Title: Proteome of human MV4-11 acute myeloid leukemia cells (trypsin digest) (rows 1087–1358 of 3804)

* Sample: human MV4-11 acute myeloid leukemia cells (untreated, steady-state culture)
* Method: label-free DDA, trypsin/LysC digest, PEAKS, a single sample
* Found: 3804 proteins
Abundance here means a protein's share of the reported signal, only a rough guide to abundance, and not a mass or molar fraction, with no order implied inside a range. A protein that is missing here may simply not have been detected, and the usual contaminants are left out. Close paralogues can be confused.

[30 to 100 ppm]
* ABRAXAS2
* ACSL3
* ACY1
* ADA
* AGA
* AIDA
* ALCAM
* ALOX5AP
* AP1G1
* AP1M1
* APOBR
* ARPC5L
* ATG3
* ATP5F1E
* BAZ1A
* BLVRB
* BMS1
* BOP1
* BRI3BP
* BROX
* BTK
* BUD31
* CAB39
* CAPNS1
* CAPZA2
* CARS2
* CCDC22
* CCDC47
* CCDC6
* CCDC9
* CCT3
* CD36
* CD81
* CHAF1A
* CHCHD2
* CHI3L1
* CHTOP
* CLNS1A
* CNPY3
* COPS2
* COPZ1
* COX7A2
* CPOX
* CRKL
* CSNK1A1
* CSTF3
* CTPS1
* CTSC
* CUL3
* CWC15
* DARS2
* DCK
* DCTN2
* DCTPP1
* DDX1
* DDX20
* DENND3
* DHODH
* DIS3
* DLST
* DNAJB11
* DNAJC2
* DR1
* DRG1
* DYNC1LI1
* ECI1
* EDC3
* EDC4
* EIF2B1
* EIF2S3
* EIF4EBP1
* EMD
* EPHX1
* FKBP2
* FRG1
* GAA
* GEMIN5
* GET3
* GFM1
* GIGYF2
* GNAI3
* GNL3
* GPX4
* GRWD1
* GSR
* GSTK1
* H3C1
* HACD3
* HCK
* HDDC3
* HEATR1
* HEBP2
* HGS
* HINT2
* HSD17B11
* HSPH1
* HTATSF1
* HVCN1
* IARS2
* IDE
* IL1RAP
* IL3RA
* ILF3
* INSR
* IRF2BP1
* IRGQ
* KIF2A
* KPNA2
* KRT8
* LAIR1
* LSM2
* LSM7
* LSM8
* LZIC
* MAP2K1
* MEF2D
* MFSD10
* MMAB
* MMTAG2
* MRPL1
* MRPL37
* MRPL39
* MRPL49
* MRPS18A
* MRPS30
* MT-ATP6
* MTCH2
* MTHFD1L
* MVP
* MYADM
* MYL6
* NAPRT
* NCBP1
* NDUFA5
* NDUFC2
* NDUFS2
* NEDD8
* NLN
* NMI
* NOC2L
* NOL7
* NSFL1C
* NT5C2
* NUP133
* NUP62
* NXT2
* OGDH
* OSTC
* OTUD6B
* PBRM1
* PDCD6
* PEX14
* PGM2
* PIN1
* PITRM1
* PITX1
* PLD3
* PLOD1
* PLP2
* PLPBP
* PNKP
* POLD2
* POLDIP3
* POP1
* PPID
* PPP1CB
* PPP1R9B
* PPP2R2A
* PPP3CA
* PRDX4
* PRKAR1A
* PRKAR2A
* PRP4K
* PRPF4
* PSMB6
* PSMD7
* PSMD8
* PSME3IP1
* PSMG1
* PTGFRN
* PTK2B
* PTPN18
* PTRHD1
* PUS1
* PVR
* PYCR2
* RAB10
* RAB18
* RAB21
* RAB27A
* RAB35
* RAB3GAP2
* RABL6
* RAC1
* RAD21
* RAE1
* RBM22
* RBM27
* RFC2
* RFC3
* RNASE2
* RNASEH2B
* RPF2
* RPS29
* RTF2
* SAMM50
* SARS2
* SART3
* SEC16A
* SEC63
* SERPINB8
* SERPINH1
* SF3A2
* SFXN3
* SLC25A10
* SLC29A1
* SLC2A1
* SLC2A5
* SLC4A1AP
* SLC7A1
* SMAP
* SNRPGP15
* SRPRA
* SRSF2
* SRSF4
* SUCLG1
* TAOK3
* TBC1D15
* TBCE
* TBL1XR1
* TBRG4
* TEX264
* TFG
* THOC2
* THOC6
* THOP1
* TIMM13
* TKFC
* TM9SF2
* TM9SF4
* TMA7
* TMOD3
* TP53RK
* TPM4
* TRIP6
* TRPV2
* TSPO
* TSR1
* TST
* TXLNA
* TYMS
* UBE2K
* UBE2N
* UBE2V2
* UBTF
* UCHL3
* USP10
* UTP14A
* WAS
* WDHD1
* WDR3
* WDR33
* WDR36
* WDR5
* WIPF1
* XPO5
* XPOT
* YAF2
* ZFR
* ZNF207
* ZNF787
* ZPR1